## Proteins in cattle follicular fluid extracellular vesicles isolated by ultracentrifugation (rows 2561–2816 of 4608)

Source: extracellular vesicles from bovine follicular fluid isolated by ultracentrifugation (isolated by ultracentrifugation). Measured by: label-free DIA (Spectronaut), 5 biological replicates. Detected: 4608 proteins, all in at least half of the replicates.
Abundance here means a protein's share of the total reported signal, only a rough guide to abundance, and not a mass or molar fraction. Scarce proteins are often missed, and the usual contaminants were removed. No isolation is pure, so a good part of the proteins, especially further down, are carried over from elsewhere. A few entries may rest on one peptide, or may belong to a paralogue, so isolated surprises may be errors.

2561. Citrate synthase (CS) — 19 ppm
2562. SIL1 nucleotide exchange factor (SIL1) — 19 ppm
2563. Coronin (CORO1B) — 19 ppm
2564. ATP-dependent (S)-NAD(P)H-hydrate dehydratase (NAXD) — 19 ppm
2565. Plexin domain containing 2 (PLXDC2) — 19 ppm
2566. Cofilin 2 (CFL2) — 19 ppm
2567. Centrosomal protein 55 (CEP55) — 19 ppm
2568. Epoxide hydrolase (EPHX1) — 19 ppm
2569. Ubiquitin conjugating enzyme E2 O (UBE2O) — 19 ppm
2570. Survival motor neuron protein (LOC113878920) — 19 ppm
2571. Conserved oligomeric Golgi complex subunit 6 (COG6) — 19 ppm
2572. Kinesin-like protein (KIF2A) — 19 ppm
2573. ADAM metallopeptidase with thrombospondin type 1 motif 3 (ADAMTS3) — 19 ppm
2574. SON DNA binding protein (SON) — 19 ppm
2575. Poly(U)-binding-splicing factor PUF60 (PUF60) — 19 ppm
2576. RNA helicase (DDX23) — 19 ppm
2577. L-aminoadipate-semialdehyde dehydrogenase-phosphopantetheinyl transferase (AASDHPPT) — 19 ppm
2578. Translocon-associated protein subunit gamma (SSR3) — 19 ppm, found in 4 of 5
2579. Proteasome activator subunit 2 (PSME2) — 19 ppm
2580. Mitogen-activated protein kinase kinase kinase 4 (MAP3K4) — 19 ppm
2581. DIS3 homolog, exosome endoribonuclease and 3'-5' exoribonuclease (DIS3) — 19 ppm
2582. Capping protein inhibiting regulator of actin dynamics (CRACD) — 19 ppm
2583. Signal transducer and activator of transcription (LOC113877099) — 19 ppm
2584. RAB31, member RAS oncogene family (RAB31) — 19 ppm
2585. PHD finger protein 8 (PHF8) — 19 ppm
2586. SWI/SNF related, matrix associated, actin dependent regulator of chromatin, subfamily d, member 1 (SMARCD1) — 19 ppm
2587. Histocompatibility minor 13 (HM13) — 19 ppm, found in 4 of 5
2588. Proteasome activator subunit 4 (PSME4) — 19 ppm
2589. Inhibin subunit beta E (INHBE) — 19 ppm
2590. Phosphoinositide-3-kinase regulatory subunit 2 (PIK3R2) — 19 ppm
2591. Crystallin zeta like 1 (CRYZL1) — 19 ppm
2592. phosphoinositide 5-phosphatase (INPP5B) — 19 ppm
2593. Tumor protein, translationally-controlled 1 (TPT1) — 19 ppm
2594. Prosaposin like 1 (PSAPL1) — 19 ppm
2595. Ribonuclease P/MRP subunit p40 (RPP40) — 19 ppm
2596. Crooked neck pre-mRNA splicing factor 1 (CRNKL1) — 19 ppm
2597. Membrane bound transcription factor peptidase, site 1 (MBTPS1) — 19 ppm
2598. CCR4-NOT transcription complex subunit 10 (CNOT10) — 19 ppm
2599. Na(+)/H(+) exchange regulatory cofactor NHE-RF (SLC9A3R1) — 19 ppm
2600. RAB30, member RAS oncogene family (RAB30) — 19 ppm
2601. Xyloside xylosyltransferase 1 (XXYLT1) — 19 ppm
2602. Isocitrate dehydrogenase (IDH3A) — 19 ppm
2603. Bet1 golgi vesicular membrane trafficking protein (BET1) — 19 ppm
2604. RING-type E3 ubiquitin transferase (TRIM56) — 19 ppm
2605. Small ribosomal subunit protein uS14 (A0A4W2EDZ1) — 19 ppm
2606. Golgin B1 (GOLGB1) — 19 ppm
2607. 45 kDa calcium-binding protein (SDF4) — 19 ppm
2608. Golgin A2 (GOLGA2) — 19 ppm
2609. Death domain-containing membrane protein NRADD-like (LOC113881039) — 19 ppm, found in 4 of 5
2610. Cache domain containing 1 (CACHD1) — 19 ppm
2611. Large 60S subunit nuclear export GTPase 1 (LSG1) — 19 ppm
2612. Phosphorylase b kinase regulatory subunit (PHKA2) — 19 ppm
2613. 55 kDa erythrocyte membrane protein (MPP1) — 19 ppm
2614. AP-3 complex subunit beta (AP3B2) — 19 ppm
2615. Zinc finger with KRAB and SCAN domains 1 (ZKSCAN1) — 19 ppm
2616. Spermatogenesis-defective protein 39 homolog (VIPAS39) — 19 ppm
2617. Solute carrier family 41 member (SLC41A3) — 19 ppm
2618. Metal transporter (CNNM4) — 19 ppm
2619. ASPSCR1 tether for SLC2A4, UBX domain containing (ASPSCR1) — 19 ppm
2620. Kinesin family member 11 (KIF11) — 19 ppm
2621. RING-type E3 ubiquitin transferase (RING1) — 19 ppm
2622. Protein activator of interferon induced protein kinase EIF2AK2 (PRKRA) — 19 ppm
2623. Ubiquitin family domain containing 1 (UBFD1) — 19 ppm
2624. Four and a half LIM domains 2 (FHL2) — 19 ppm
2625. DNA methyltransferase 1 associated protein 1 (DMAP1) — 19 ppm, found in 3 of 5
2626. Canopy FGF signaling regulator 2 (CNPY2) — 19 ppm, found in 4 of 5
2627. N-acetylglucosamine-1-phosphodiester alpha-N-acetylglucosaminidase (NAGPA) — 19 ppm
2628. Retinoid X receptor beta (RXRB) — 19 ppm
2629. Activator of HSP90 ATPase activity 1 (AHSA1) — 19 ppm
2630. Adenylosuccinate synthetase isozyme 1 (ADSSL1) — 19 ppm
2631. Hyaluronidase (HYAL2) — 18 ppm, found in 3 of 5
2632. Collagen type VI alpha 2 chain (COL6A2) — 18 ppm
2633. Golgin A7 (GOLGA7) — 18 ppm
2634. Conserved oligomeric Golgi complex subunit 1 (COG1) — 18 ppm
2635. Methylthioribose-1-phosphate isomerase (MRI1) — 18 ppm
2636. Late endosomal/lysosomal adaptor, MAPK and MTOR activator 2 (LAMTOR2) — 18 ppm, found in 3 of 5
2637. ELKS/RAB6-interacting/CAST family member 1 (ERC1) — 18 ppm
2638. Coenzyme A synthase (COASY) — 18 ppm
2639. SWI/SNF-related matrix-associated actin-dependent regulator of chromatin subfamily B member 1 (SMARCB1) — 18 ppm
2640. Translocase of outer mitochondrial membrane 70 (TOMM70) — 18 ppm
2641. Methanethiol oxidase (SELENBP1) — 18 ppm
2642. WASH complex subunit 3 (WASHC3) — 18 ppm
2643. WD repeat and SOCS box containing 2 (WSB2) — 18 ppm
2644. Reticulophagy regulator family member 3 (RETREG3) — 18 ppm
2645. Glycine amidinotransferase (GATM) — 18 ppm
2646. RAN binding protein 10 (RANBP10) — 18 ppm
2647. Synaptogyrin (SYNGR2) — 18 ppm
2648. Zw10 kinetochore protein (ZW10) — 18 ppm
2649. Nuclear receptor coactivator 5 (NCOA5) — 18 ppm
2650. Biotinidase (BTD) — 18 ppm
2651. Exportin 4 (XPO4) — 18 ppm
2652. LRR binding FLII interacting protein 1 (LRRFIP1) — 18 ppm
2653. Collagen type III alpha 1 chain (COL3A1) — 18 ppm
2654. THUMP domain containing 3 (THUMPD3) — 18 ppm
2655. Importin subunit alpha (KPNA2) — 18 ppm
2656. Sorting nexin (SNX5) — 18 ppm
2657. HAUS augmin like complex subunit 5 (HAUS5) — 18 ppm
2658. non-specific serine/threonine protein kinase (STK4) — 18 ppm
2659. VRK serine/threonine kinase 1 (VRK1) — 18 ppm
2660. Lactoylglutathione lyase (GLO1) — 18 ppm
2661. Zinc finger protein 512 (ZNF512) — 18 ppm
2662. DExH-box helicase 57 (DHX57) — 18 ppm
2663. Lamin A/C (LMNA) — 18 ppm
2664. Inhibitor of nuclear factor kappa B kinase regulatory subunit gamma (IKBKG) — 18 ppm
2665. Importin 11 (IPO11) — 18 ppm
2666. ATP binding cassette subfamily F member 3 (ABCF3) — 18 ppm
2667. Bridging integrator 1 (BIN1) — 18 ppm
2668. DENN domain containing 2B (DENND2B) — 18 ppm
2669. GDNF family receptor alpha-2 (GFRA2) — 18 ppm, found in 3 of 5
2670. Septin (SEPTIN10) — 18 ppm
2671. VPS37C subunit of ESCRT-I (VPS37C) — 18 ppm
2672. Serpin family E member 1 (SERPINE1) — 18 ppm
2673. Out at first protein homolog (OAF) — 18 ppm
2674. Spliceosome associated factor 1, recruiter of U4/U6.U5 tri-snRNP (SART1) — 18 ppm
2675. Protein smoothened (SMO) — 18 ppm
2676. WD repeat-containing protein 35 (WDR35) — 18 ppm
2677. Ribonucleoprotein, PTB binding 1 (RAVER1) — 18 ppm
2678. Cholesterol side-chain cleavage enzyme, mitochondrial (CYP11A1) — 18 ppm
2679. PH domain and leucine rich repeat protein phosphatase 2 (PHLPP2) — 18 ppm
2680. N-acetyl-alpha-glucosaminidase (NAGLU) — 18 ppm
2681. VPS50 subunit of EARP/GARPII complex (VPS50) — 18 ppm
2682. Intraflagellar transport 27 (IFT27) — 18 ppm
2683. Toll interacting protein (TOLLIP) — 18 ppm
2684. HEAT repeat containing 5B (HEATR5B) — 18 ppm
2685. Reticulocalbin 2 (RCN2) — 18 ppm
2686. Succinate dehydrogenase [ubiquinone] iron-sulfur subunit, mitochondrial (SDHB) — 18 ppm, found in 4 of 5
2687. Ribosome biogenesis protein BRX1 homolog (BRIX1) — 18 ppm
2688. DNA-directed RNA polymerase subunit beta (POLR3B) — 18 ppm
2689. RNA-binding protein with serine-rich domain 1 (RNPS1) — 18 ppm, found in 4 of 5
2690. Neuroendocrine convertase 1 (PCSK1) — 18 ppm
2691. 1-acyl-sn-glycerol-3-phosphate acyltransferase (AGPAT1) — 18 ppm
2692. Inhibitor of Bruton tyrosine kinase (IBTK) — 18 ppm
2693. Tetratricopeptide repeat protein 27 (TTC27) — 18 ppm
2694. UAP56-interacting factor (FYTTD1) — 18 ppm, found in 4 of 5
2695. Upstream binding transcription factor (UBTF) — 18 ppm
2696. Eukaryotic translation initiation factor 2B subunit delta (EIF2B4) — 18 ppm
2697. non-specific serine/threonine protein kinase (MARK2) — 18 ppm
2698. Heart development protein with EGF like domains 1 (HEG1) — 18 ppm
2699. Integrator complex subunit 5 (INTS5) — 18 ppm
2700. Ankyrin repeat and KH domain-containing protein 1 (LOC113895271) — 18 ppm
2701. Iduronate 2-sulfatase (IDS) — 18 ppm, found in 4 of 5
2702. Stromal interaction molecule 1 (STIM1) — 18 ppm
2703. Gasdermin E (GSDME) — 18 ppm
2704. TNF receptor-associated factor (TRAF2) — 18 ppm
2705. Bromodomain PHD finger transcription factor (BPTF) — 18 ppm
2706. F-box protein 21 (FBXO21) — 18 ppm
2707. Remodeling and spacing factor 1 (RSF1) — 18 ppm
2708. ADP dependent glucokinase (ADPGK) — 18 ppm
2709. Histidine triad nucleotide binding protein 2 (HINT2) — 18 ppm
2710. Saccharopine dehydrogenase (putative) (SCCPDH) — 18 ppm, found in 4 of 5
2711. RAS p21 protein activator 1 (RASA1) — 18 ppm
2712. RNA polymerase II associated protein 1 (RPAP1) — 18 ppm
2713. Hexosyltransferase (B3GALT6) — 18 ppm
2714. TRIO and F-actin binding protein (TRIOBP) — 18 ppm
2715. Leptin receptor overlapping transcript like 1 (LEPROTL1) — 18 ppm
2716. Golgi integral membrane protein 4 (GOLIM4) — 18 ppm
2717. glutathione transferase (PTGES) — 18 ppm, found in 3 of 5
2718. BOLA class I histocompatibility antigen, alpha chain BL3-7 (LOC113882062) — 18 ppm, found in 4 of 5
2719. Prohibitin (PHB) — 18 ppm
2720. Sarcospan (SSPN) — 18 ppm
2721. TSR1 ribosome maturation factor (TSR1) — 18 ppm
2722. Protein disulfide isomerase family A member 5 (PDIA5) — 18 ppm, found in 4 of 5
2723. Protein argonaute-3 (AGO4) — 18 ppm
2724. THO complex subunit 2 (THOC2) — 18 ppm
2725. Tetratricopeptide repeat domain 1 (TTC1) — 18 ppm
2726. Trinucleotide repeat containing adaptor 6C (TNRC6C) — 18 ppm
2727. RING-type E3 ubiquitin transferase (MKRN2) — 18 ppm
2728. Ankyrin repeat and zinc finger peptidyl tRNA hydrolase 1 (ANKZF1) — 18 ppm
2729. Pyruvate carboxylase (PC) — 18 ppm, found in 4 of 5
2730. P-type Cu(+) transporter (ATP7B) — 18 ppm
2731. Protein YIPF (YIPF4) — 18 ppm
2732. protein-tyrosine-phosphatase (PTPRF) — 17 ppm
2733. Neogenin 1 (NEO1) — 17 ppm
2734. Galactosylgalactosylxylosylprotein 3-beta-glucuronosyltransferase (B3GAT3) — 17 ppm
2735. Coiled-coil and C2 domain containing 1A (CC2D1A) — 17 ppm
2736. U4/U6 small nuclear ribonucleoprotein Prp3 (PRPF3) — 17 ppm
2737. N(alpha)-acetyltransferase 20, NatB catalytic subunit (NAA20) — 17 ppm, found in 4 of 5
2738. Protein phosphatase methylesterase 1 (PPME1) — 17 ppm
2739. Zinc finger protein 326 (ZNF326) — 17 ppm
2740. AP-3 complex subunit sigma-2 (AP3S2) — 17 ppm
2741. RNA helicase (DDX27) — 17 ppm
2742. Regulatory associated protein of MTOR complex 1 (RPTOR) — 17 ppm
2743. PDS5 cohesin associated factor A (PDS5A) — 17 ppm
2744. KIAA2013 ortholog (KIAA2013) — 17 ppm
2745. Phosphoinositide-3-kinase adaptor protein 1 (PIK3AP1) — 17 ppm
2746. RAB34, member RAS oncogene family (RAB34) — 17 ppm
2747. DNA-directed RNA polymerase III subunit RPC6 (POLR3F) — 17 ppm
2748. TSC complex subunit 1 (TSC1) — 17 ppm
2749. HECT and RLD domain containing E3 ubiquitin protein ligase family member 1 (HERC1) — 17 ppm
2750. Ribosomal RNA processing 9, U3 small nucleolar RNA binding protein (RRP9) — 17 ppm
2751. U2 snRNP associated SURP domain containing (U2SURP) — 17 ppm
2752. Oxysterol-binding protein (OSBPL2) — 17 ppm
2753. Serine incorporator 3 (SERINC3) — 17 ppm
2754. Promyelocytic leukemia (PML) — 17 ppm, found in 4 of 5
2755. Leucine-rich repeat-containing protein 41 (LRRC41) — 17 ppm
2756. Galectin (LOC113876516) — 17 ppm
2757. Zinc finger AN1-type containing 2B (ZFAND2B) — 17 ppm
2758. PAN2-PAN3 deadenylation complex catalytic subunit PAN2 (PAN2) — 17 ppm
2759. Ribitol-5-phosphate transferase (FKRP) — 17 ppm
2760. Mothers against decapentaplegic homolog (SMAD3) — 17 ppm
2761. Cleavage stimulation factor subunit 2 (CSTF2) — 17 ppm
2762. RELT like 1 (RELL1) — 17 ppm
2763. RNA polymerase-associated protein LEO1 (LEO1) — 17 ppm
2764. Zinc finger CCCH domain-containing protein 15 (ZC3H15) — 17 ppm
2765. NPC intracellular cholesterol transporter 1 (NPC1) — 17 ppm
2766. Protein CUSTOS (C12orf43) — 17 ppm, found in 4 of 5
2767. von Willebrand factor A domain containing 5A (VWA5A) — 17 ppm
2768. Integrator complex subunit 4 (INTS4) — 17 ppm
2769. FSHD region gene 1 (FRG1) — 17 ppm
2770. Kinesin family member 14 (KIF14) — 17 ppm
2771. Exosome component 7 (EXOSC7) — 17 ppm
2772. 1-phosphatidylinositol 4-kinase (PI4KA) — 17 ppm
2773. RNA helicase (DDX58) — 17 ppm
2774. Dysferlin (DYSF) — 17 ppm
2775. 4'-phosphopantetheine phosphatase (PANK4) — 17 ppm
2776. Tripartite motif-containing protein 5-like (LOC113905598) — 17 ppm
2777. Ubiquitin-conjugating enzyme E2 E2 (LOC113885060) — 17 ppm
2778. Proline rich coiled-coil 1 (PRRC1) — 17 ppm
2779. MRN complex interacting protein (TBC1D9B) — 17 ppm
2780. Rho guanine nucleotide exchange factor 10 (ARHGEF10) — 17 ppm
2781. D-aminoacyl-tRNA deacylase (DTD1) — 17 ppm
2782. MOB kinase activator 2 (MOB2) — 17 ppm
2783. Protein-tyrosine sulfotransferase (TPST2) — 17 ppm
2784. Ral GTPase activating protein catalytic alpha subunit 2 (RALGAPA2) — 17 ppm
2785. Plexin A1 (PLXNA1) — 17 ppm
2786. YKT6 v-SNARE homolog (YKT6) — 17 ppm
2787. Centrin 2 (CETN2) — 17 ppm
2788. phospholipase A2 (PLA2G6) — 17 ppm
2789. phosphatidate phosphatase (LPIN2) — 17 ppm
2790. Ras-related protein Rap-2 (RAP2C) — 17 ppm, found in 4 of 5
2791. Telomere length regulation protein TEL2 homolog (TELO2) — 17 ppm, found in 4 of 5
2792. Alkaline phosphatase (ALPL) — 17 ppm
2793. ER membrane protein complex subunit 1 (EMC1) — 17 ppm
2794. FYVE and coiled-coil domain containing 1 (FYCO1) — 17 ppm
2795. TIMP metallopeptidase inhibitor 2 (TIMP2) — 17 ppm
2796. peptidylprolyl isomerase (FKBP1A) — 17 ppm
2797. Eukaryotic translation initiation factor 4 gamma 3 (EIF4G3) — 17 ppm
2798. Laminin subunit gamma 3 (LAMC3) — 17 ppm, found in 4 of 5
2799. Dachshund family transcription factor 1 (DACH1) — 17 ppm
2800. RAB GTPase activating protein 1 (RABGAP1) — 17 ppm
2801. Enoyl-CoA hydratase, short chain 1 (ECHS1) — 17 ppm
2802. Pro-apoptotic WT1 regulator (PAWR) — 17 ppm
2803. Histone deacetylase 3 (HDAC3) — 17 ppm
2804. Density-regulated protein (LOC113886196) — 17 ppm
2805. stearoyl-CoA 9-desaturase (SCD5) — 17 ppm, found in 4 of 5
2806. Chromosome 1 open reading frame 50 (C1orf50) — 17 ppm
2807. ADP ribosylation factor interacting protein 1 (ARFIP1) — 17 ppm
2808. Dual serine/threonine and tyrosine protein kinase (DSTYK) — 17 ppm
2809. RNA binding motif protein 26 (RBM26) — 17 ppm
2810. Coagulation factor VII (F7) — 17 ppm
2811. Acyl-CoA dehydrogenase short/branched chain (ACADSB) — 17 ppm
2812. N-acetylated alpha-linked acidic dipeptidase 2 (NAALAD2) — 17 ppm
2813. HAUS augmin like complex subunit 1 (HAUS1) — 17 ppm
2814. SEC24 homolog B, COPII coat complex component (SEC24B) — 17 ppm
2815. Transcription elongation factor SPT5 (SUPT5H) — 17 ppm
2816. RING-type E3 ubiquitin transferase (MND1) — 17 ppm